# F-actin-capping protein subunit alpha (cpa) in Drosophila melanogaster

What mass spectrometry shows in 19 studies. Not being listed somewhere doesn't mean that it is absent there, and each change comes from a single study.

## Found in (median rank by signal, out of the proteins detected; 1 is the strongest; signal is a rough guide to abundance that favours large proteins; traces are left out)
S2R+ cells — #170 of 4200 (1 study)
S2 cells — #300 of 1400 (1 study)
S2 cells (Drosophila melanogaster with Cricket paralysis virus) — #310 of 1400 (1 study)
preblastoderm embryo extract — #530 of 2500 (1 study)
prepupa — #1200 of 6900 (1 study)
larva — #1100 of 5100 (2 studies, 950 to 1300)
head — #1200 of 4600 (4 studies, 520 to 1400)
trachea — #470 of 700 (1 study)
midgut — #800 of 1900 (2 studies, 720 to 880)
whole body — #1300 of 4900 (2 studies, 770 to 1800)
testis — #1600 of 5700 (1 study)
flight muscle — #1000 of 2200 (1 study)
female reproductive tract — #910 of 1700 (1 study)

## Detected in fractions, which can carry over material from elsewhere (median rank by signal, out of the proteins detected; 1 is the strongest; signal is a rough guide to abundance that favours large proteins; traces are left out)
L2-4 cells, chromatin — #240 of 3400 (1 study)
L2-4 cells, cytoplasm — #260 of 3300 (1 study)
L2-4 cells, soluble nuclear extract — #380 of 3800 (1 study)
L2-4 cells, membranes — #430 of 3900 (1 study)
Kc167 cells, nucleus — #430 of 3600 (1 study)
L2-4 cells, final pellet — #710 of 3300 (1 study)

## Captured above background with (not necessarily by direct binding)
Myc::Ecd del34 pull-down vs mock [anti-Myc immunoprecipitates from Drosophila melanogaster S2 cells]: 4-fold (n=4)
hangover-GFP anti-GFP IP vs untagged control anti-GFP IP [nuclear extracts of Drosophila S2 cells]: 2.6-fold (n=3)